CCT7 T-complex protein 1 subunit eta in Saccharomyces cerevisiae [P42943]

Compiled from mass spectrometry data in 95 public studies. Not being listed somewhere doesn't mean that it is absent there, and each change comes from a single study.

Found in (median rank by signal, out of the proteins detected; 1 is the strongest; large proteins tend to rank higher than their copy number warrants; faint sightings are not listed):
- cultured cells	rank 440 of 2900 (89 studies, middle half 350 to 580)
- meiotic cells	rank 540 of 2600 (1 study)
- colonies	rank 950 of 2500 (1 study)

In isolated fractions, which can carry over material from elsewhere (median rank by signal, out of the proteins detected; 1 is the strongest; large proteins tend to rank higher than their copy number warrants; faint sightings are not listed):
- cultured cells, ribosomes	rank 210 of 1900 (1 study)
- cultured cells, insoluble fraction	rank 270 of 3000 (2 studies, 230 to 310)
- cultured cells, carbonate-washed membranes	rank 270 of 2900 (1 study)
- cultured cells, crude membranes	rank 310 of 3500 (1 study)
- cultured cells, polysome fraction F2 (disomes)	rank 230 of 920 (1 study)
- cultured cells, cytosol	rank 390 of 2600 (1 study)
- cultured cells, 78,000 g pellet	rank 430 of 2800 (1 study)
- cultured cells, polysome fraction F3	rank 240 of 840 (1 study)
- cultured cells, polysome fraction F4	rank 240 of 810 (1 study)
- cultured cells, monosome fraction F1	rank 280 of 1000 (1 study)
- cultured cells, soluble fraction	rank 470 of 2700 (3 studies, 440 to 480)
- cultured cells, chromatin	rank 630 of 4300 (2 studies, 450 to 810)
- cultured cells, 24,000 g pellet	rank 620 of 3400 (1 study)
- cultured cells, ER membranes, Rtn1 immunoisolation	rank 520 of 2300 (1 study)
- cultured cells, 12,000 g pellet	rank 790 of 3600 (1 study)
- cultured cells, ER membranes, Elo3 immunoisolation	rank 620 of 2100 (1 study)
- cultured cells, 1,000 g pellet	rank 940 of 3900 (1 study)
- cultured cells, 6,000 g pellet	rank 1100 of 4000 (1 study)
- cultured cells, mitochondria	rank 1100 of 4100 (1 study)
- cultured cells, 3,000 g pellet	rank 1100 of 3900 (1 study)

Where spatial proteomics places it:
- cytosol	yeast cells

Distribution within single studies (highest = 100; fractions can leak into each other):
- fractions of cultured cells: 100 kDa filter retentate 100, 50 kDa filter retentate 43, 30 kDa filter retentate 36
- fractions of cultured cells: cytosol 100, 78,000 g pellet 61, 24,000 g pellet 48, 1,000 g pellet 45, down to 6,000 g pellet 34

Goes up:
- Zeocin vs untreated, in wild-type cells [chromatin fraction of alpha-factor G1-arrested Saccharomyces cerevisiae cells]: 1.4× (n=3)

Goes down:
- 37 °C for 60 min vs 25 °C, wild type [Saccharomyces cerevisiae cells]: 1.6× (n=3)
- 10 mM 3-AT (15 min) vs untreated, monosome fraction [sucrose gradient fractions of formaldehyde-crosslinked cytoplasmic extracts from Saccharomyces cerevisiae BY4741 cells]: 1.6× (n=4)
- ethanol vs glucose as carbon source, wild type [Saccharomyces cerevisiae cells]: 1.5× (n=4)

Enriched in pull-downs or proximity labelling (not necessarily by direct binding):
- HA-Gid11 pull-down vs untagged control, cells grown on ethanol [anti-HA pull-downs from Saccharomyces cerevisiae cells grown on ethanol]: 78× (n=4)

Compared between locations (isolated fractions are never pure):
- pellet vs supernatant fraction, unstressed [high-speed sedimentation fractions of cross-linked lysate of Saccharomyces cerevisiae cells expressing Myc-tagged Tpk3]: 4.9× lower (n=3)